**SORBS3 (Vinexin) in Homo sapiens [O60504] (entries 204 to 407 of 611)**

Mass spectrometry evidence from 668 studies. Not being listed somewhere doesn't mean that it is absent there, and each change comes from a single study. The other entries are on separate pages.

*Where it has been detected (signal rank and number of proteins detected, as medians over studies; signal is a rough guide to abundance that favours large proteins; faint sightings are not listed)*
- adrenal medulla | rank 1700 of 2400 (1 study)
- midbrain organoids | rank 2700 of 6300 (1 study)
- left atrium | rank 2500 of 5300 (1 study)
- RPE1 cells | rank 2300 of 4600 (3 studies, 2000 to 2500)
- LM3 cells | rank 2500 of 5300 (1 study)
- A549 cells | rank 2900 of 7200 (19 studies, middle half 2400 to 3400)
- iPSC-derived astrocytes | rank 2800 of 6900 (2 studies, 2700 to 3000)
- placenta barrier model | rank 2900 of 7000 (1 study)
- low-grade serous ovarian carcinoma cell lines | rank 2500 of 5500 (1 study)
- left ventricle | rank 2400 of 5000 (5 studies, 2100 to 2900)
- fibroblasts (Homo sapiens with human cytomegalovirus) | rank 2800 of 6600 (1 study)
- PC-3 cells | rank 2900 of 6900 (5 studies, 2500 to 3100)
- MOLM-13 cells | rank 2800 of 6600 (2 studies, 2200 to 3400)
- KCNR cells | rank 3300 of 8700 (1 study)
- CaOV3 cells | rank 2500 of 5000 (1 study)
- Hep3B2.1-7 cells | rank 2800 of 6600 (1 study)
- HCT116 cells | rank 2900 of 6700 (17 studies, middle half 2600 to 3200)
- podocytes | rank 1900 of 2900 (1 study)
- medulloblastoma | rank 3100 of 7700 (2 studies, 2900 to 3200)
- hepatocyte spheroids | rank 2000 of 3100 (2 studies)
- HepAD38 cells | rank 2300 of 4400 (1 study)
- VL-17A cells | rank 2800 of 6100 (1 study)
- THP-1 macrophages | rank 2000 of 3200 (2 studies, 290 to 3700)
- right atrium | rank 2600 of 5200 (2 studies, 2500 to 2600)
- SK-N-SH cells (Homo sapiens with Severe acute respiratory syndrome coronavirus 2) | rank 2400 of 4600 (1 study)
- HUVEC-CS cells | rank 2700 of 5900 (1 study)
- RKO cells | rank 3000 of 7000 (5 studies, 1900 to 4800)
- OVCAR-3 cells | rank 3300 of 8700 (2 studies, 1900 to 4800)
- teratoma | rank 2100 of 3400 (1 study)
- DLD-1 cells | rank 2900 of 6800 (4 studies, 870 to 3500)
- keratinocytes | rank 2300 of 4200 (3 studies, 1600 to 2700)
- skeletal muscle | rank 2400 of 4400 (4 studies, 1900 to 2700)
- SKOV3-IP1 cells | rank 2800 of 6300 (1 study)
- adipose-derived stem cells | rank 2000 of 3100 (1 study)
- KURAMOCHI cells | rank 2600 of 5100 (1 study)
- pancreatic duct-like organoids | rank 2500 of 5000 (2 studies, 1800 to 3300)
- bone marrow mesenchymal progenitor cells | rank 2100 of 3500 (1 study)
- endothelial cells | rank 2400 of 4300 (1 study)
- A549 cells (Homo sapiens with Influenza A virus) | rank 3300 of 8600 (3 studies, 2500 to 4700)
- SK-MEL-147 cells | rank 3200 of 8000 (1 study)
- glioma stem cells | rank 3300 of 8500 (2 studies, 2100 to 4600)
- right atrial appendage | rank 2300 of 3900 (1 study)
- HFF-1 cells (Homo sapiens with Human betaherpesvirus 5) | rank 2600 of 5100 (1 study)
- T47D cells | rank 2500 of 4800 (1 study)
- medulloblastoma tumor | rank 3300 of 8300 (1 study)
- hepatocytes | rank 2400 of 4500 (5 studies, 1700 to 3100)
- HK-2 cells (Homo sapiens with Severe acute respiratory syndrome coronavirus 2) | rank 2400 of 4300 (1 study)
- Merkel cell carcinoma xenograft tumor (Homo sapiens with Mus musculus) | rank 3800 of 11000 (1 study)
- ileum | rank 2200 of 3500 (1 study)
- A2780 cells | rank 3100 of 7300 (3 studies, 2600 to 4100)
- RD cells | rank 3200 of 7700 (2 studies, 3100 to 3300)
- HEK293A cells | rank 2400 of 4400 (1 study)
- ovarian carcinoma | rank 2500 of 4400 (1 study)
- C-28/I2 cells | rank 2300 of 3800 (1 study)
- myoblasts | rank 2200 of 3400 (1 study)
- iPSC-derived cardiomyocytes | rank 3000 of 6500 (3 studies, 1700 to 4200)
- glioblastoma tumor | rank 2100 of 3100 (1 study)
- Flp-In 293 cells | rank 3300 of 7700 (1 study)
- U1 cells (Homo sapiens with Human immunodeficiency virus 1) | rank 3000 of 6400 (1 study)
- LS1034 cells | rank 3300 of 7900 (1 study)
- mesangial cells | rank 3100 of 6800 (1 study)
- cholangiocytes | rank 3200 of 7500 (1 study)
- hippocampus | rank 2400 of 4200 (3 studies, 2300 to 3200)
- cytotrophoblast progenitor cells | rank 2000 of 2900 (1 study)
- ovarian tumor | rank 3200 of 7300 (3 studies, 2900 to 3600)
- NCI-H2030 cells | rank 2800 of 5600 (2 studies, 2300 to 3400)
- N/TERT keratinocytes | rank 2600 of 4700 (1 study)
- exocrine pancreas | rank 2900 of 5800 (2 studies)
- SK-MEL-28 cells | rank 3900 of 11000 (1 study)
- MCF10A cells | rank 3200 of 7300 (4 studies, 1900 to 3400)
- HepG2 cells | rank 3100 of 7000 (16 studies, middle half 2500 to 3600)
- olfactory neuroepithelial cells | rank 2000 of 2900 (1 study)
- colorectal tumor | rank 2700 of 5100 (4 studies, 1800 to 3300)
- rectal cancer | rank 2400 of 4000 (1 study)
- iPSC-derived retinal pigment epithelium | rank 3300 of 7600 (1 study)
- frontal cortex | rank 2800 of 5500 (2 studies, 2800 to 2900)
- Flp-In T-REx 293 cells | rank 3500 of 8300 (1 study)
- osteosarcoma cells | rank 3200 of 7100 (1 study)
- HPNE cells | rank 2700 of 4900 (1 study)
- prefrontal cortex | rank 3600 of 8500 (1 study)
- HFFF-TERT fibroblasts (Homo sapiens with human cytomegalovirus) | rank 3000 of 5800 (1 study)
- pancreatic islets | rank 2700 of 4700 (3 studies, 1100 to 3200)
- U251 cells | rank 3200 of 6600 (2 studies, 3000 to 3300)
- HBEC3-KT cells | rank 2700 of 4600 (1 study)
- GP2d cells | rank 3100 of 6200 (1 study)
- HT-1080 cells | rank 3200 of 6600 (4 studies, 2900 to 3600)
- DKFZ-BT40 cells | rank 2900 of 5600 (1 study)
- Caco-2 cells | rank 2900 of 5200 (5 studies, 1700 to 3400)
- blastocyst | rank 3000 of 5800 (1 study)
- LPS141 cells | rank 3200 of 6600 (1 study)
- A549 cells (Homo sapiens with Severe acute respiratory syndrome coronavirus 2) | rank 2700 of 4500 (3 studies, 2500 to 3000)
- 1321N1 cells | rank 4100 of 11000 (1 study)
- T-ALL cells | rank 3400 of 7500 (1 study)
- trophectoderm-like cells | rank 3700 of 8600 (1 study)
- luminal progenitor cells | rank 3000 of 5800 (1 study)
- MIA PaCa-2 cells | rank 3100 of 6000 (6 studies, 2100 to 4400)
- NCI-H660 cells | rank 3900 of 9500 (1 study)
- MD55A3 cells | rank 3500 of 7700 (1 study)
- myoblasts (Homo sapiens with Zika virus) | rank 2300 of 3300 (1 study)
- lung microvascular endothelial cells | rank 2700 of 4600 (1 study)
- A431 cells | rank 3600 of 8000 (2 studies, 2700 to 4500)
- BT-549 cells | rank 3400 of 7000 (3 studies, 1400 to 4200)
- perirhinal cortex | rank 2800 of 4900 (1 study)
- Huh7 cells (Homo sapiens with Severe acute respiratory syndrome coronavirus 2) | rank 3100 of 5900 (2 studies, 2800 to 3300)
- MOLT-4 cells | rank 3200 of 6100 (1 study)
- iPSC-derived cardiac cells | rank 3400 of 6800 (1 study)
- HEK293 cells | rank 3500 of 7100 (20 studies, middle half 3200 to 4200)
- AC16 cells | rank 3300 of 6500 (2 studies, 2700 to 3900)
- iPSC-derived neuronal cells | rank 3600 of 7600 (1 study)
- pelvis bone marrow | rank 3100 of 5500 (1 study)
- MFM223 and MDA-MB-231 cells | rank 3500 of 6900 (1 study)
- SH-SY5Y cells | rank 3900 of 8600 (8 studies, middle half 3000 to 4400)
- GAMG cells | rank 3500 of 7000 (2 studies, 3400 to 3700)
- Caco-2 cells (Homo sapiens with Severe acute respiratory syndrome coronavirus 2) | rank 3000 of 4900 (3 studies, 2900 to 3400)
- NCI-H1568 cells | rank 3600 of 7200 (1 study)
- bronchoalveolar lavage fluid | rank 2900 of 4600 (1 study)
- embryonic stem cells | rank 4100 of 9000 (3 studies, 3900 to 4500)
- U937 cells | rank 3300 of 5800 (5 studies, 2500 to 4600)
- WM239A cells | rank 3600 of 7200 (1 study)
- K562 cells | rank 3100 of 5100 (3 studies, 2500 to 5200)
- DKFZ-BT66 cells | rank 3300 of 5700 (1 study)
- PEO1 cells | rank 3400 of 6300 (1 study)
- CD4+CCR6+ T cells | rank 3100 of 5000 (1 study)
- cultured breast cell line | rank 3600 of 6900 (1 study)
- OECM-1 cells | rank 3600 of 6700 (1 study)
- entorhinal cortex | rank 3000 of 4800 (1 study)
- Ishikawa cells | rank 3600 of 6800 (1 study)
- pancreatic stellate cells | rank 2900 of 4200 (1 study)
- A375 cells | rank 3900 of 8000 (5 studies, 2800 to 5400)
- 22Rv1 cells | rank 3200 of 5200 (3 studies, 2500 to 4600)
- astrocytes | rank 3300 of 5600 (1 study)
- MV4-11 cells | rank 3800 of 7000 (4 studies, 3200 to 4500)
- NCI-H292 cells | rank 3500 of 6000 (1 study)
- telencephalic organoids | rank 3500 of 5900 (1 study)
- A375R cells | rank 3400 of 5600 (1 study)
- 293T cells | rank 3900 of 7600 (1 study)
- MDA-MB-468 cells | rank 4300 of 8800 (2 studies, 3900 to 4600)
- Calu-3 cells | rank 3900 of 7400 (2 studies, 3300 to 4600)
- 293T cells (Homo sapiens with Severe acute respiratory syndrome coronavirus 2) | rank 4000 of 7600 (1 study)
- H1299 cells | rank 4000 of 7500 (2 studies, 3300 to 4700)
- BT-474 cells | rank 3900 of 7300 (2 studies, 2600 to 5300)
- MDA-MB-231 cells | rank 3700 of 6500 (12 studies, middle half 3200 to 4100)
- SW480 cells | rank 4100 of 7900 (5 studies, 950 to 4600)
- NCI-H1975 cells | rank 4100 of 7900 (1 study)
- LNCaP cells | rank 4400 of 8800 (1 study)
- Calu-3 cells (Homo sapiens with Severe acute respiratory syndrome coronavirus 2) | rank 4000 of 7400 (3 studies, 3300 to 4100)
- microglia | rank 4000 of 7200 (1 study)
- SUM159PT cells | rank 3700 of 6400 (3 studies, 1800 to 3900)
- OV231 cells | rank 4000 of 7200 (1 study)
- neural progenitor cells | rank 4000 of 7300 (3 studies, 2900 to 4500)
- induced pluripotent stem cells | rank 4100 of 7800 (11 studies, middle half 3700 to 4500)
- A549 cells (Homo sapiens with Influenza B virus) | rank 3400 of 5300 (1 study)
- renal proximal tubular epithelial cells | rank 3800 of 6400 (1 study)
- T-REx-293 cells | rank 4000 of 7100 (2 studies, 3300 to 4700)
- OVCAR-8 cells | rank 3900 of 6600 (1 study)
- HEK293T cells | rank 4100 of 7400 (11 studies, middle half 3700 to 4600)
- substantia nigra | rank 3500 of 5200 (1 study)
- THP-1 cells (Homo sapiens with Semliki Forest virus) | rank 3400 of 4900 (1 study)
- HEK293 Flp-In cells | rank 4400 of 8400 (1 study)
- CA1 region of hippocampus | rank 3500 of 5300 (1 study)
- CD34+ hematopoietic stem/progenitor cells | rank 4000 of 7000 (1 study)
- memory T cells | rank 3600 of 5500 (1 study)
- renal proximal tubular epithelial cells (Homo sapiens with BK polyomavirus) | rank 3900 of 6400 (1 study)
- PSN1 cells | rank 4600 of 8900 (1 study)
- sperm | rank 3400 of 5000 (3 studies, 3100 to 4900)
- colorectal cancer organoids | rank 3800 of 6200 (1 study)
- ovarian clear cell carcinoma cells | rank 3800 of 6100 (1 study)
- SKM-1 cells | rank 3800 of 6000 (1 study)
- cultured adipocytes | rank 3800 of 6000 (1 study)
- proximal tubular epithelial cells | rank 3900 of 6400 (1 study)
- gastric cancer cell lines | rank 4300 of 7500 (1 study)
- H4 cells | rank 3500 of 5100 (1 study)
- white matter | rank 4100 of 6900 (1 study)
- MEG-01 cells | rank 4300 of 7400 (1 study)
- naive T cells | rank 3700 of 5400 (1 study)
- SNU-423 cells | rank 4100 of 6600 (1 study)
- retinal pigment epithelium | rank 4200 of 7100 (1 study)
- embryoid bodies | rank 4300 of 7200 (1 study)
- A549 cells (Homo sapiens with Simian adenovirus Y25 with Severe acute respiratory syndrome coronavirus 2) | rank 4000 of 6400 (1 study)
- EGI-1 cells | rank 3800 of 5800 (1 study)
- astrocytes (Homo sapiens with Severe acute respiratory syndrome coronavirus 2) | rank 3800 of 5600 (1 study)
- Ewing sarcoma cells | rank 4300 of 7300 (1 study)
- hESC-derived organoids | rank 4300 of 7200 (1 study)
- neural stem cells | rank 4700 of 8400 (2 studies)
- JJN-3 cells | rank 4800 of 8400 (1 study)
- BT-20 cells | rank 4700 of 8100 (1 study)
- IMR-90 cells | rank 4500 of 7500 (1 study)
- COR-L24 cells | rank 4800 of 8500 (1 study)
- NALM-6 cells | rank 4700 of 8100 (1 study)
- Mast97 cells | rank 4900 of 8700 (1 study)
- jejunal enteroids | rank 4300 of 6700 (1 study)
- prostate cancer cells | rank 5200 of 9600 (1 study)
- A549-hACE2 cells (Homo sapiens with Severe acute respiratory syndrome coronavirus 2) | rank 4400 of 6700 (1 study)
- SW620 cells | rank 4700 of 7900 (1 study)
- LM2 cells | rank 4600 of 7400 (1 study)
- A549-hACE2 cells | rank 4400 of 6700 (1 study)
- MAST109 cells | rank 5100 of 8700 (1 study)
- skin organoid epidermis | rank 4600 of 7100 (1 study)
- N/TERT-1 keratinocytes | rank 4600 of 6900 (1 study)
- iPSC-derived macrophages | rank 5300 of 9100 (1 study)
- PANC-1 cells | rank 5200 of 8600 (1 study)
- EBC-1 cells | rank 4700 of 7100 (1 study)
- KM12C cells | rank 4700 of 6800 (1 study)
- DAOY cells | rank 4800 of 7000 (1 study)